# Clostridioides difficile pheS, Phenylalanine--tRNA ligase alpha subunit [Q189P4]

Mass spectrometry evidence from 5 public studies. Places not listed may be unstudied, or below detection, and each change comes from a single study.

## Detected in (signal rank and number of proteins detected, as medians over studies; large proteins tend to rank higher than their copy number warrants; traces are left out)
spores	#310 of 1100 (1 study)
cultured cells	#380 of 1600 (3 studies, 300 to 720)
cultured cells (Clostridioides difficile with Agathobacter rectalis)	#520 of 1700 (1 study)

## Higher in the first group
co-culture with Bifidobacterium longum (separated by transwell membrane, 10 h) vs monoculture [Clostridioides difficile ATCC 9689 cells grown in RCM medium in a transwell bottom chamber]: 1.6x (n=4)
co-culture with Agathobacter rectalis vs mono-culture [Clostridioides difficile 630 grown anaerobically in mGAM medium]: 1.6x (n=4)